== CELE_T09B4.8 Alanine--glyoxylate aminotransferase 2, mitochondrial in Caenorhabditis elegans ==

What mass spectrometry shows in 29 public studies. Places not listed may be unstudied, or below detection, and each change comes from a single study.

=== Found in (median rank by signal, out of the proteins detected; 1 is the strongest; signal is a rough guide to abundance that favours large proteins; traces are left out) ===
larva: no. 410 of 3300 (1 study)
whole animal: no. 600 of 4700 (4 studies, 520 to 650)
whole body: no. 520 of 3300 (8 studies, middle half 520 to 640)
young adult: no. 530 of 3000 (4 studies, 440 to 700)
intestine: no. 510 of 2100 (1 study)
whole organism: no. 830 of 4100 (6 studies, 650 to 1000)
dauer larva: no. 800 of 3100 (1 study)
adult worm: no. 710 of 2100 (1 study)
L4 larva: no. 660 of 1700 (1 study)
whole worm: no. 770 of 1400 (1 study)

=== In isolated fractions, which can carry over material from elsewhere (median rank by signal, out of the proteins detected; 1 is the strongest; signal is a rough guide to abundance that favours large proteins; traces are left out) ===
whole animal, insoluble fraction: no. 380 of 3900 (1 study)
whole-animal lysate, soluble fraction: no. 680 of 4000 (1 study)

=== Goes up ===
mobility class C vs mobility class B, in single whole aged Caenorhabditis elegans worms: 1.6x (n=10)
L3 larvae (exiting dauer) vs dauer larvae, in whole daf-2(e1370) mutant Caenorhabditis elegans larvae: 2.5x (n=3)
added Sip1 vs no added chaperone, in insoluble fraction of lysate from non-synchronized hsp-17 deletion Caenorhabditis elegans heated at 37 °C: 2.2x (n=4)
day 5 vs day 1 of adulthood, wild type, in whole adult C. elegans worms: 1.7x (n=4)
ncl-1 RNAi vs control RNAi at adult day 2, in whole adult Caenorhabditis elegans worms fed E. coli HT115: 1.6x (n=5)
ncl-1 RNAi vs control RNAi at adult day 6, in whole adult Caenorhabditis elegans worms fed E. coli HT115: 1.8x (n=5)
ncl-1 RNAi vs control RNAi at adult day 12, in whole adult Caenorhabditis elegans worms fed E. coli HT115: 1.9x (n=5)

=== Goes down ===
adult day 10 vs adult day 1, in single whole adult Caenorhabditis elegans worms: 1.9x (n=10)
adult day 10 vs adult day 5, in single whole adult Caenorhabditis elegans worms: 1.8x (n=10)
day 6 vs day 0, wild type, in insoluble protein aggregates from Caenorhabditis elegans: 1.8x (n=3)
adult day 12 vs adult day 2, both control RNAi, in whole adult Caenorhabditis elegans worms fed E. coli HT115: 1.5x (n=5)

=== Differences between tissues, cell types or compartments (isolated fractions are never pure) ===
gonad vs intestine, single-worm tissue, in Caenorhabditis elegans: 32x lower (n=6)
gonad vs intestine, tissue pooled from five worms, in Caenorhabditis elegans: 31x lower (n=4)
gonad vs intestine, in Caenorhabditis elegans: 180x lower (n=3)